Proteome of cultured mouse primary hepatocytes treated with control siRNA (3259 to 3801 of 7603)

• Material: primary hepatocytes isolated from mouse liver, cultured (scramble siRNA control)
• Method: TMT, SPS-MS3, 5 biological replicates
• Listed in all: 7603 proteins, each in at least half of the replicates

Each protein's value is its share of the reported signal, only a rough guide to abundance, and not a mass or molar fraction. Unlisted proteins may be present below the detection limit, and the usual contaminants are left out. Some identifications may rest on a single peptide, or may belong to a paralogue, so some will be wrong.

symbol	protein name	share (ppm)
Plscr1	Phospholipid scramblase 1	61
Mfge8	Lactadherin	61
Nek9	Serine/threonine-protein kinase Nek9	61
Mtnd1	NADH-ubiquinone oxidoreductase chain 1	61
Qki	KH domain-containing RNA-binding protein QKI	61
Keap1	Kelch-like ECH-associated protein 1	61
Gpld1	Glycosylphosphatidylinositol specific phospholipase D1	61
Plekha6	Pleckstrin homology domain-containing family A member 6	61
Uhrf1bp1	UHRF1 (ICBP90)-binding protein 1	61
Atox1	Copper transport protein ATOX1	61
Fam3c	Protein FAM3C	61
Nat2	Arylamine N-acetyltransferase 2	61
Fads6	Fatty acid desaturase 6	61
Acot4	Peroxisomal succinyl-coenzyme A thioesterase	61
Sap18	Histone deacetylase complex subunit SAP18	61
Skt	Sickle tail protein	61
Lad1	Ladinin-1	61
Pex19	Peroxisomal biogenesis factor 19	61
Aarsd1	Alanyl-tRNA editing protein Aarsd1	61
Nudcd2	NudC domain-containing protein 2	61
Ttc7a	Tetratricopeptide repeat protein 7A	61
Irf3	Interferon regulatory factor 3	61
Lrrc8d	Volume-regulated anion channel subunit LRRC8D	61
Vps33a	Vacuolar protein sorting-associated protein 33A	61
Dio1	Type I iodothyronine deiodinase	61
Fmr1	Fragile X messenger ribonucleoprotein 1	60
Lrrc40	Leucine-rich repeat-containing protein 40	60
Srp19	Signal recognition particle 19 kDa protein	60
St6gal1	Beta-galactoside alpha-2,6-sialyltransferase 1	60
Abhd15	Protein ABHD15	60
Abhd3	Phospholipase ABHD3	60
Tmco1	Calcium load-activated calcium channel	60
Mrpl40	Large ribosomal subunit protein mL40	60
Sypl1	Synaptophysin-like protein 1	60
Arhgef5	Rho guanine nucleotide exchange factor 5	60
Plscr3	Phospholipid scramblase 3	60
Mt1	Metallothionein-1	60
Eif4e2	Eukaryotic translation initiation factor 4E type 2	60
Ipo8	Importin-8	60
Sirt2	NAD-dependent protein deacetylase sirtuin-2	60
Ccn2	CCN family member 2	60
Sh3d19	SH3 domain-containing protein 19	60
Dis3l	DIS3-like exonuclease 1	60
Arhgap12	Rho GTPase-activating protein 12	60
Mrpl58	Large ribosomal subunit protein mL62	60
Kif3a	Kinesin-like protein KIF3A	60
Utp25	U3 small nucleolar RNA-associated protein 25 homolog	60
Atg3	Ubiquitin-like-conjugating enzyme ATG3	60
Prkag2	5'-AMP-activated protein kinase subunit gamma-2	60
Dusp3	Dual specificity protein phosphatase 3	60
Chmp3	Charged multivesicular body protein 3	60
Zcchc8	Zinc finger CCHC domain-containing protein 8	60
Hnf4a	Hepatocyte nuclear factor 4-alpha	60
Micu1	Calcium uptake protein 1, mitochondrial	60
Cyb5r1	NADH-cytochrome b5 reductase 1	60
Bcap29	B-cell receptor-associated protein 29	60
Gmfb	Glia maturation factor beta	60
Mink1	Misshapen-like kinase 1	60
Ndufa11	NADH dehydrogenase [ubiquinone] 1 alpha subcomplex subunit 11	60
Eepd1	Endonuclease/exonuclease/phosphatase family domain-containing protein 1	60
Stag1	Cohesin subunit SA-1	60
Eif4e	Eukaryotic translation initiation factor 4E	60
Med18	Mediator of RNA polymerase II transcription subunit 18	59
Mix23	Protein MIX23	59
Usp8	Ubiquitin carboxyl-terminal hydrolase 8	59
Bola3	BolA-like protein 3	59
Ube3c	Ubiquitin-protein ligase E3C	59
Kif1b	Kinesin-like protein KIF1B	59
Exosc5	Exosome complex component RRP46	59
Mrps28	Small ribosomal subunit protein bS1m	59
Zbtb21	Zinc finger and BTB domain-containing 21	59
Tysnd1	Peroxisomal leader peptide-processing protease	59
Lin7c	Protein lin-7 homolog C	59
Rsf1	Remodeling and spacing factor 1	59
Srsf7	Serine/arginine-rich splicing factor 7	59
Hdac6	Protein deacetylase HDAC6	59
Dnajc1	DnaJ homolog subfamily C member 1	59
Fyttd1	UAP56-interacting factor	59
Slc12a2	Solute carrier family 12 member 2	59
Ptpa	Serine/threonine-protein phosphatase 2A activator	59
B4galnt1	Beta-1,4 N-acetylgalactosaminyltransferase 1	59
Spart	Spartin	59
Slc30a9	Proton-coupled zinc antiporter SLC30A9, mitochondrial	59
Ndufa4l2	NADH dehydrogenase [ubiquinone] 1 alpha subcomplex subunit 4-like 2	59
Ddx39a	ATP-dependent RNA helicase DDX39A	59
Hdhd3	Haloacid dehalogenase-like hydrolase domain-containing protein 3	59
Commd7	COMM domain-containing protein 7	59
Rint1	RAD50-interacting protein 1	59
Myg1	MYG1 exonuclease	59
Bcl2l13	Bcl-2-like protein 13	59
Gpat4	Glycerol-3-phosphate acyltransferase 4	59
Creld1	Protein disulfide isomerase Creld1	59
Braf	Serine/threonine-protein kinase B-raf	59
Nol10	Nucleolar protein 10	58
Aak1	AP2-associated protein kinase 1	58
Sdad1	Protein SDA1 homolog	58
Gm4788	Predicted gene 4788	58
Mapk3	Mitogen-activated protein kinase 3	58
Tbl1x	F-box-like/WD repeat-containing protein TBL1X	58
Hnrnpa0	Heterogeneous nuclear ribonucleoprotein A0	58
Rab5b	Ras-related protein Rab-5B	58
Cpsf4	Cleavage and polyadenylation-specificity factor subunit 4	58
Czib	CXXC motif containing zinc binding protein	58
Rpl22l1	Ribosomal protein eL22-like 1	58
Prepl	Prolyl endopeptidase-like	58
Polr2c	DNA-directed RNA polymerase II subunit RPB3	58
Cyp2c55	Cytochrome P450 2C55	58
Mrpl17	Large ribosomal subunit protein bL17m	58
Commd8	COMM domain-containing protein 8	58
Vps51	Vacuolar protein sorting-associated protein 51 homolog	58
Plbd1	Phospholipase B-like 1	58
Lpin1	Phosphatidate phosphatase LPIN1	58
Rpusd4	Pseudouridylate synthase RPUSD4, mitochondrial	58
Rrp15	RRP15-like protein	58
Pde12	2',5'-phosphodiesterase 12	58
Mcm3ap	Germinal-center associated nuclear protein	58
Nsa2	Ribosome biogenesis protein NSA2 homolog	58
Pyroxd2	Pyridine nucleotide-disulfide oxidoreductase domain-containing protein 2	58
Ccnt1	Cyclin-T1	57
Nras	GTPase NRas	57
Hpn	Serine protease hepsin	57
Sdsl	Serine dehydratase-like	57
Psmg3	Proteasome assembly chaperone 3	57
Papss1	Bifunctional 3'-phosphoadenosine 5'-phosphosulfate synthase 1	57
Uvrag	UV radiation resistance-associated protein	57
Tax1bp1	Tax1-binding protein 1 homolog	57
Uap1	UDP-N-acetylhexosamine pyrophosphorylase	57
Coa6	Cytochrome c oxidase assembly factor 6 homolog	57
Pals1	Protein PALS1	57
Adam10	Disintegrin and metalloproteinase domain-containing protein 10	57
Ttc19	Tetratricopeptide repeat protein 19, mitochondrial	57
Srsf9	Serine/arginine-rich splicing factor 9	57
Thnsl1	Threonine synthase-like 1	57
Rbm4	RNA-binding protein 4	57
Bub3	Mitotic checkpoint protein BUB3	57
Abcd1	ATP-binding cassette sub-family D member 1	57
Rrp1	Ribosomal RNA processing protein 1 homolog A	57
Apoo	MICOS complex subunit Mic26	57
Hmgn1	Non-histone chromosomal protein HMG-14	57
Trrap	Transformation/transcription domain-associated protein	57
Gnl3l	Guanine nucleotide-binding protein-like 3-like protein	57
Rbm42	RNA-binding protein 42	57
Ap2s1	AP-2 complex subunit sigma	57
Elmo3	Engulfment and cell motility protein 3	57
Bysl	Bystin	57
Cyp26a1	Cytochrome P450 26A1	57
Dbi	Acyl-CoA-binding protein	57
Mphosph8	M-phase phosphoprotein 8	57
Ppp1r21	Protein phosphatase 1 regulatory subunit 21	57
Slc6a12	Sodium- and chloride-dependent betaine transporter	57
Uck1	Uridine-cytidine kinase 1	57
Dnajb1	DnaJ homolog subfamily B member 1	56
Msi2	RNA-binding protein Musashi homolog 2	56
Gmppb	Mannose-1-phosphate guanylyltransferase catalytic subunit beta	56
Serpina3n	Serine protease inhibitor A3N	56
Uap1l1	UDP-N-acetylhexosamine pyrophosphorylase-like protein 1	56
Morc3	MORC family CW-type zinc finger protein 3	56
Jpt2	Jupiter microtubule associated homolog 2	56
Nfic	Nuclear factor 1 C-type	56
Prxl2b	Prostamide/prostaglandin F synthase	56
Bst2	Bone marrow stromal antigen 2	56
Mrps34	Small ribosomal subunit protein mS34	56
Nagk	N-acetyl-D-glucosamine kinase	56
Tmem9b	Transmembrane protein 9B	56
Slc30a1	Proton-coupled zinc antiporter SLC30A1	56
Isg15	Ubiquitin-like protein ISG15	56
Wdr48	WD repeat-containing protein 48	56
Retreg1	Reticulophagy regulator 1	56
Scaf11	SR-related CTD-associated factor 11	56
Slc25a44	Solute carrier family 25 member 44	56
Fbxo30	F-box only protein 30	56
Arl6ip5	PRA1 family protein 3	56
Chp1	Calcineurin B homologous protein 1	56
Lgals1	Galectin-1	56
Pcf11	Pre-mRNA cleavage complex 2 protein Pcf11	56
Zmynd8	Zinc finger, MYND-type-containing 8	56
Mrps25	Small ribosomal subunit protein mS25	56
Mgme1	Mitochondrial genome maintenance exonuclease 1	56
Ythdf2	YTH domain-containing family protein 2	56
Nop53	Ribosome biogenesis protein NOP53	56
Uqcrh	Cytochrome b-c1 complex subunit 6, mitochondrial	56
Coro7	Coronin-7	56
Chm	Rab proteins geranylgeranyltransferase component A	56
Pakap	PALM2-AKAP2 fusion protein	56
Pex26	Peroxisome assembly protein 26	56
Arpp19	cAMP-regulated phosphoprotein 19	56
Vps52	Vacuolar protein sorting-associated protein 52 homolog	56
Prpf38b	Pre-mRNA-splicing factor 38B	55
Bola1	BolA-like protein 1	55
Numb	Protein numb homolog	55
Gadl1	Acidic amino acid decarboxylase GADL1	55
Nifk	MKI67 FHA domain-interacting nucleolar phosphoprotein	55
Csrp3	Cysteine and glycine-rich protein 3	55
Dennd5b	DENN domain-containing protein 5B	55
Limd1	LIM domain-containing protein 1	55
Prpf39	Pre-mRNA-processing factor 39	55
Prkra	Interferon-inducible double-stranded RNA-dependent protein kinase activator A	55
Yap1	Transcriptional coactivator YAP1	55
Ddhd2	Triacylglycerol hydrolase DDHD2	55
Dnajc5	DnaJ homolog subfamily C member 5	55
Plcg1	1-phosphatidylinositol 4,5-bisphosphate phosphodiesterase gamma-1	55
Kti12	Protein KTI12 homolog	55
Kpna2	Importin subunit alpha-1	55
Cux1	Homeobox protein cut-like 1	55
Cd82	CD82 antigen	55
Pom121	Nuclear envelope pore membrane protein POM 121	55
Clasp2	CLIP-associating protein 2	55
Klhl25	Kelch-like protein 25	55
Jagn1	Protein jagunal homolog 1	55
Snrpg	Small nuclear ribonucleoprotein G	55
Poglut2	Protein O-glucosyltransferase 2	55
Ifi35	Interferon-induced 35 kDa protein homolog	55
Galt	Galactose-1-phosphate uridylyltransferase	55
Ddx28	Probable ATP-dependent RNA helicase DDX28	55
Abi1	Abl interactor 1	55
Ankrd28	Serine/threonine-protein phosphatase 6 regulatory ankyrin repeat subunit A	55
Mvd	Diphosphomevalonate decarboxylase	55
Ebpl	Emopamil-binding protein-like	55
Ifrd1	Interferon-related developmental regulator 1	55
Ctcf	Transcriptional repressor CTCF	55
Slc12a6	Solute carrier family 12 member 6	54
Trmt10a	tRNA methyltransferase 10 homolog A	54
Ints7	Integrator complex subunit 7	54
Use1	Vesicle transport protein USE1	54
Ublcp1	Ubiquitin-like domain-containing CTD phosphatase 1	54
Usp34	Ubiquitin carboxyl-terminal hydrolase 34	54
Ubr1	E3 ubiquitin-protein ligase UBR1	54
Tnrc6b	Trinucleotide repeat-containing gene 6B protein	54
Pkp4	Plakophilin-4	54
Rabgef1	Rab5 GDP/GTP exchange factor	54
Myd88	Myeloid differentiation primary response protein MyD88	54
Lrrc41	Leucine-rich repeat-containing protein 41	54
Arfgap1	ADP-ribosylation factor GTPase-activating protein 1	54
Galnt7	N-acetylgalactosaminyltransferase 7	54
Gtf2f1	General transcription factor IIF subunit 1	54
Usp39	Ubiquitin carboxyl-terminal hydrolase 39	54
Zbtb8os	Protein archease	54
Polrmt	DNA-directed RNA polymerase, mitochondrial	54
Appl1	DCC-interacting protein 13-alpha	54
Sgpp1	Sphingosine-1-phosphate phosphatase 1	54
Hmgn2	Non-histone chromosomal protein HMG-17	54
Usp16	Ubiquitin carboxyl-terminal hydrolase 16	54
Tmem62	Transmembrane protein 62	54
Pin4	Peptidyl-prolyl cis-trans isomerase NIMA-interacting 4	54
Mios	GATOR2 complex protein MIOS	54
Nme3	Nucleoside diphosphate kinase 3	54
Arfgap3	ADP-ribosylation factor GTPase-activating protein 3	54
Ahsg	Alpha-2-HS-glycoprotein	54
Rpl37	Large ribosomal subunit protein eL37	54
Tpd52	Tumor protein D52	54
Brap	BRCA1-associated protein	54
Igha	Immunoglobulin heavy constant alpha	53
Cdk12	Cyclin-dependent kinase 12	53
Pdp2	[Pyruvate dehydrogenase [acetyl-transferring]]-phosphatase 2, mitochondrial	53
Mbl1	Mannose-binding protein A	53
Micall1	MICAL-like protein 1	53
Cotl1	Coactosin-like protein	53
Zfyve16	Zinc finger FYVE domain-containing protein 16	53
Derl2	Derlin-2	53
Hccs	Holocytochrome c-type synthase	53
Spg21	Maspardin	53
Cideb	Lipid transferase CIDEB	53
Man1a2	Mannosyl-oligosaccharide 1,2-alpha-mannosidase IB	53
Pomt2	Protein O-mannosyl-transferase 2	53
Parp16	Protein mono-ADP-ribosyltransferase PARP16	53
Srd5a3	Polyprenal reductase	53
Golga1	Golgin subfamily A member 1	53
Nup35	Nucleoporin NUP35	53
Wdfy1	WD repeat and FYVE domain-containing protein 1	53
Urgcp	Up-regulator of cell proliferation	53
Tmem126b	Complex I assembly factor TMEM126B, mitochondrial	53
Palmd	Palmdelphin	53
Taf15	TAF15 RNA polymerase II, TATA box binding protein (TBP)-associated factor	53
Vps8	Vacuolar protein sorting-associated protein 8 homolog	53
Hnrnpll	Heterogeneous nuclear ribonucleoprotein L-like	53
Vps39	Vam6/Vps39-like protein	53
Sgk2	Serine/threonine-protein kinase Sgk2	53
Rrs1	Ribosome biogenesis regulatory protein homolog	53
Unc119b	Protein unc-119 homolog B	53
Cnot9	CCR4-NOT transcription complex subunit 9	53
Rnf185	E3 ubiquitin-protein ligase RNF185	53
Mical2	[F-actin]-monooxygenase MICAL2	52
Nipbl	Nipped-B-like protein	52
Pitpnc1	Cytoplasmic phosphatidylinositol transfer protein 1	52
Exosc2	Exosome complex component RRP4	52
Ranbp6	Ran-binding protein 6	52
Gtf2h1	General transcription factor IIH subunit 1	52
Gnai3	Guanine nucleotide-binding protein G(i) subunit alpha-3	52
Nqo1	NAD(P)H dehydrogenase [quinone] 1	52
Slco2a1	Solute carrier organic anion transporter family member 2A1	52
Ubl4a	Ubiquitin-like protein 4A	52
Nkrf	NF-kappa-B-repressing factor	52
Utp6	U3 small nucleolar RNA-associated protein 6 homolog	52
Adcy9	Adenylate cyclase type 9	52
Ap3s1	AP-3 complex subunit sigma-1	52
Serpine1	Plasminogen activator inhibitor 1	52
Mrpl43	39S ribosomal protein L43, mitochondrial	52
Ccdc43	Coiled-coil domain-containing protein 43	52
Hdac1	Histone deacetylase 1	52
Ube2g2	Ubiquitin-conjugating enzyme E2 G2	52
Syne1	Nesprin-1	52
Rbms1	RNA-binding motif, single-stranded-interacting protein 1	52
Mat2b	Methionine adenosyltransferase 2 subunit beta	52
Hs1bp3	HCLS1-binding protein 3	52
Dcun1d1	DCN1-like protein 1	52
Skic8	Superkiller complex protein 8	52
Rnf123	E3 ubiquitin-protein ligase RNF123	52
Ccdc86	Coiled-coil domain-containing protein 86	52
Tollip	Toll-interacting protein	52
Armc6	Armadillo repeat-containing protein 6	52
Bdh2	Dehydrogenase/reductase SDR family member 6	52
Rps28	Small ribosomal subunit protein eS28	52
Wiz	Protein Wiz	52
Serpinb9	Leukocyte elastase inhibitor	52
Fam98c	Family with sequence similarity 98, member C	52
Frrs1	Ferric-chelate reductase 1	52
Mt-Cyb	Cytochrome b	52
Rdh9	Cis-retinol/androgen dehydrogenase type 3	51
Fars2	Phenylalanine--tRNA ligase, mitochondrial	51
Zhx2	Zinc fingers and homeoboxes protein 2	51
Tapbpl	Tapasin-related protein	51
Slc1a4	Neutral amino acid transporter A	51
Ptrhd1	Putative peptidyl-tRNA hydrolase PTRHD1	51
Wdr91	WD repeat-containing protein 91	51
Dusp23	Dual specificity protein phosphatase 23	51
Diaph2	Protein diaphanous homolog 2	51
Dtymk	Thymidylate kinase	51
P2rx4	P2X purinoceptor	51
Ahcyl1	S-adenosylhomocysteine hydrolase-like protein 1	51
Eipr1	EARP and GARP complex-interacting protein 1	51
Mpi	Mannose-6-phosphate isomerase	51
Fam107b	Protein FAM107B	51
Dock1	Dedicator of cytokinesis protein 1	51
Ddx47	Probable ATP-dependent RNA helicase DDX47	51
Ash2l	Set1/Ash2 histone methyltransferase complex subunit ASH2	51
Clptm1l	Lipid scramblase CLPTM1L	51
Oxr1	Oxidation resistance protein 1	51
Rraga	Ras-related GTP-binding protein A	51
Spty2d1	Protein SPT2 homolog	51
Ugt1a6b	UDP-glucuronosyltransferase	51
Ppp1ca	Serine/threonine-protein phosphatase PP1-alpha catalytic subunit	51
Lgals3bp	Galectin-3-binding protein	51
Rabggtb	Geranylgeranyl transferase type-2 subunit beta	51
Txndc15	Thioredoxin domain-containing protein 15	51
Gys1	Glycogen [starch] synthase, muscle	51
Cnot2	CCR4-NOT transcription complex subunit 2	51
Fam210a	Protein FAM210A	51
Srsf6	Serine/arginine-rich splicing factor 6	51
Arhgap21	Rho GTPase-activating protein 21	51
Arhgef18	Rho guanine nucleotide exchange factor 18	51
Creg1	Protein CREG1	51
Plekhf2	Pleckstrin homology domain-containing family F member 2	51
Ythdc1	YTH domain-containing protein 1	50
Prg4	Proteoglycan 4	50
Dnajb9	DnaJ homolog subfamily B member 9	50
Cyp4a12b	Cytochrome P450 4A12B	50
Tyk2	Non-receptor tyrosine-protein kinase TYK2	50
Dsc2	Desmocollin-2	50
Ado	2-aminoethanethiol dioxygenase	50
Bltp3b	Bridge-like lipid transfer protein family member 3B	50
Tut1	Speckle targeted PIP5K1A-regulated poly(A) polymerase	50
Cdk9	Cyclin-dependent kinase 9	50
Oasl1	2'-5'-oligoadenylate synthase-like protein 1	50
Prkab1	5'-AMP-activated protein kinase subunit beta-1	50
Masp1	Mannan-binding lectin serine protease 1	50
Atp13a3	Polyamine-transporting ATPase 13A3	50
Chd1	Chromodomain-helicase-DNA-binding protein 1	50
Wasl	Actin nucleation-promoting factor WASL	50
Inpp1	Inositol polyphosphate 1-phosphatase	50
Thrsp	Thyroid hormone-inducible hepatic protein	50
Rbm43	RNA-binding protein 43	50
Ttc4	Tetratricopeptide repeat protein 4	50
Clk1	Dual specificity protein kinase CLK1	50
Mapre2	Microtubule-associated protein RP/EB family member 2	50
Ube2j1	Ubiquitin-conjugating enzyme E2 J1	50
Akap8l	A kinase (PRKA) anchor protein 8-like	50
Tprg1l	Tumor protein p63-regulated gene 1-like protein	50
Slc35a1	CMP-sialic acid transporter	50
Ddx20	Probable ATP-dependent RNA helicase DDX20	50
Kdm1a	Lysine-specific histone demethylase 1A	50
Rprd2	Regulation of nuclear pre-mRNA domain-containing protein 2	50
Prmt7	Protein arginine N-methyltransferase 7	50
Cdk13	Cyclin-dependent kinase 13	50
Cd47	Leukocyte surface antigen CD47	50
Dcaf11	DDB1- and CUL4-associated factor 11	50
Cactin	Splicing factor Cactin	50
Frmd8	FERM domain-containing protein 8	50
Mif	Macrophage migration inhibitory factor	50
Ints6	Integrator complex subunit 6	50
Tram1	Translocating chain-associated membrane protein 1	50
Tbcd	Tubulin-specific chaperone D	49
Coa3	Cytochrome c oxidase assembly factor 3 homolog, mitochondrial	49
Pdzd8	PDZ domain-containing protein 8	49
Sdhaf2	Succinate dehydrogenase assembly factor 2, mitochondrial	49
Smyd5	Protein-lysine N-trimethyltransferase SMYD5	49
Foxk1	Forkhead box protein K1	49
Nat9	Alpha/beta-tubulin-N-acetyltransferase 9	49
Lin7a	Protein lin-7 homolog A	49
Ctps2	CTP synthase 2	49
Ilkap	Integrin-linked kinase-associated serine/threonine phosphatase 2C	49
Spcs3	Signal peptidase complex subunit 3	49
Edem3	alpha-1,2-Mannosidase	49
Tstd3	Thiosulfate sulfurtransferase/rhodanese-like domain-containing protein 3	49
Ythdf1	YTH domain-containing family protein 1	49
Rrp8	Ribosomal RNA-processing protein 8	49
Rcl1	RNA 3'-terminal phosphate cyclase-like protein	49
Stard5	StAR-related lipid transfer protein 5	49
Ric8a	Chaperone Ric-8A	49
Rbm34	RNA-binding protein 34	49
Rab5a	Ras-related protein Rab-5A	49
Gcc1	GRIP and coiled-coil domain-containing protein 1	49
Chkb	Choline/ethanolamine kinase	49
P4ha1	Prolyl 4-hydroxylase subunit alpha-1	49
Adamts9	A disintegrin-like and metallopeptidase (reprolysin type) with thrombospondin type 1 motif, 9	49
Cdk2	Cyclin-dependent kinase 2	49
Neu1	Sialidase-1	49
Nfx1	Transcriptional repressor NF-X1	49
Ppp2r5b	Serine/threonine-protein phosphatase 2A 56 kDa regulatory subunit beta isoform	49
Ddx51	ATP-dependent RNA helicase DDX51	49
Kri1	Protein KRI1 homolog	48
Exosc4	Exosome complex component RRP41	48
2200002D01Rik	RIKEN cDNA 2200002D01 gene	48
Ndufaf3	NADH dehydrogenase [ubiquinone] 1 alpha subcomplex assembly factor 3	48
Sf3b5	Splicing factor 3B subunit 5	48
Cbx1	Chromobox protein homolog 1	48
Tmem186	Transmembrane protein 186	48
Arap1	Arf-GAP with Rho-GAP domain, ANK repeat and PH domain-containing protein 1	48
Irak4	Interleukin-1 receptor-associated kinase 4	48
Osbpl9	Oxysterol-binding protein-related protein 9	48
Nnmt	Nicotinamide N-methyltransferase	48
Yes1	Tyrosine-protein kinase Yes	48
Tsc2	Tuberin	48
Plod1	Procollagen-lysine,2-oxoglutarate 5-dioxygenase 1	48
Mrps26	Small ribosomal subunit protein mS26	48
Cdk5	Cyclin-dependent kinase 5	48
Gm4756	Predicted gene 4756	48
Polr2e	DNA-directed RNA polymerases I, II, and III subunit RPABC1	48
Ctdsp1	Carboxy-terminal domain RNA polymerase II polypeptide A small phosphatase 1	48
Tmem230	Transmembrane protein 230	48
Krr1	KRR1 small subunit processome component homolog	48
Mgat2	Alpha-1,6-mannosyl-glycoprotein 2-beta-N-acetylglucosaminyltransferase	48
Ppp2r5c	Serine/threonine-protein phosphatase 2A 56 kDa regulatory subunit gamma isoform	48
Ciao3	Cytosolic iron-sulfur assembly component 3	48
Q9CYS6	Uncharacterized protein C2orf72 homolog	48
Snrpc	U1 small nuclear ribonucleoprotein C	48
Ikbkb	Inhibitor of nuclear factor kappa-B kinase subunit beta	48
Aqp8	Aquaporin-8	48
Aip	AH receptor-interacting protein	48
Isoc2b	Isochorismatase domain-containing protein 2B	48
Mrps17	Small ribosomal subunit protein uS17m	48
Acp2	Lysosomal acid phosphatase	48
Ttc13	Tetratricopeptide repeat domain 13	47
Srd5a1	3-oxo-5-alpha-steroid 4-dehydrogenase	47
Mpdu1	Mannose-P-dolichol utilization defect 1 protein	47
Bzw2	eIF5-mimic protein 1	47
Atp7a	Copper-transporting ATPase 1	47
Trim32	E3 ubiquitin-protein ligase TRIM32	47
Abcg2	Broad substrate specificity ATP-binding cassette transporter ABCG2	47
Qsox2	Sulfhydryl oxidase 2	47
Igfbp1	Insulin-like growth factor-binding protein 1	47
Pus10	tRNA pseudouridine synthase Pus10	47
Ptrh1	Probable peptidyl-tRNA hydrolase	47
Dmxl2	DmX-like protein 2	47
Gga2	ADP-ribosylation factor-binding protein GGA2	47
Trmt1	tRNA (guanine(26)-N(2))-dimethyltransferase	47
Cd63	CD63 antigen	47
Atp5mf	ATP synthase F(0) complex subunit f, mitochondrial	47
Commd6	COMM domain-containing protein 6	47
Kif2a	Kinesin-like protein KIF2A	47
Slu7	Pre-mRNA-splicing factor SLU7	47
Gbp3	Guanylate-binding protein 3	47
Tanc1	Protein TANC1	47
Wdr70	WD repeat-containing protein 70	47
Cox7c	Cytochrome c oxidase subunit 7C, mitochondrial	47
Stk24	Serine/threonine-protein kinase 24	47
Snx7	Sorting nexin-7	47
Pcbp4	Poly(rC)-binding protein 4	47
Slc6a6	Sodium- and chloride-dependent taurine transporter	47
Baz1a	Bromodomain adjacent to zinc finger domain protein 1A	47
Cmss1	Protein CMSS1	47
Ascc2	Activating signal cointegrator 1 complex subunit 2	47
Neurl4	Neuralized-like protein 4	47
Q5EBG8	Uncharacterized protein C1orf50 homolog	47
Man2a2	Alpha-mannosidase 2x	47
Vma22	Vacuolar ATPase assembly protein VMA22	47
Ddah2	Putative hydrolase DDAH2	47
Siae	Sialate O-acetylesterase	47
Pogz	Pogo transposable element with ZNF domain	47
Psmg1	Proteasome assembly chaperone 1	47
Nt5dc1	5'-nucleotidase domain-containing protein 1	47
Kif1c	Kinesin-like protein KIF1C	47
Hdhd2	Haloacid dehalogenase-like hydrolase domain-containing protein 2	47
Lgals8	Galectin-8	47
Cdc42bpa	Serine/threonine-protein kinase MRCK alpha	46
Pusl1	tRNA pseudouridine synthase-like 1	46
Psmb8	Proteasome subunit beta type-8	46
Cd68	Macrosialin	46
Vma12	Vacuolar ATPase assembly protein VMA12	46
Copz1	Coatomer subunit zeta-1	46
Ptma	Prothymosin alpha	46
Pfdn6	Prefoldin subunit 6	46
Fto	Alpha-ketoglutarate-dependent dioxygenase FTO	46
Sult1c2	Sulfotransferase 1C2	46
Camk2g	Calcium/calmodulin-dependent protein kinase type II subunit gamma	46
Heatr3	HEAT repeat-containing protein 3	46
Trim14	Tripartite motif-containing protein 14	46
Thtpa	Thiamine-triphosphatase	46
Lemd3	Inner nuclear membrane protein Man1	46
Hectd3	E3 ubiquitin-protein ligase HECTD3	46
Ogfod3	2-oxoglutarate and iron-dependent oxygenase domain-containing protein 3	46
Phldb1	Pleckstrin homology-like domain family B member 1	46
Rdh13	Retinol dehydrogenase 13	46
Ints8	Integrator complex subunit 8	46
Capza1	F-actin-capping protein subunit alpha	46
Nanp	N-acylneuraminate-9-phosphatase	46
Coq4	Ubiquinone biosynthesis protein COQ4 homolog, mitochondrial	46
rp9	Retinitis pigmentosa 9 protein homolog	46
Nmnat1	Nicotinamide/nicotinic acid mononucleotide adenylyltransferase 1	46
Ctbp1	C-terminal-binding protein 1	46
Oxa1l	Mitochondrial inner membrane protein OXA1L	46
Ctrb1	Chymotrypsinogen B	46
Rin3	Ras and Rab interactor 3	46
Gpat3	Glycerol-3-phosphate acyltransferase 3	46
Pros1	Vitamin K-dependent protein S	46
Ngef	Ephexin-1	46
Sumf2	Inactive C-alpha-formylglycine-generating enzyme 2	46
Gatad2a	Transcriptional repressor p66 alpha	46
Zmym2	Zinc finger MYM-type protein 2	46
Dalrd3	DALR anticodon-binding domain-containing protein 3	46
Pvr	Poliovirus receptor	46
Bpnt2	Golgi-resident adenosine 3',5'-bisphosphate 3'-phosphatase	46
Znf330	Zinc finger protein 330	46
Pex13	Peroxisomal membrane protein PEX13	46
Cc2d1a	Coiled-coil and C2 domain-containing protein 1A	45
Rnf113a2	Ring finger protein 113A2	45
Dazap1	DAZ-associated protein 1	45
Fam210b	Protein FAM210B, mitochondrial	45
Mettl2	tRNA N(3)-cytidine methyltransferase METTL2	45
Mid1ip1	Mid1-interacting protein 1	45
Znf281	Zinc finger protein 281	45
Slc7a6os	Probable RNA polymerase II nuclear localization protein SLC7A6OS	45
Ddx50	ATP-dependent RNA helicase DDX50	45
Txndc17	Thioredoxin domain-containing protein 17	45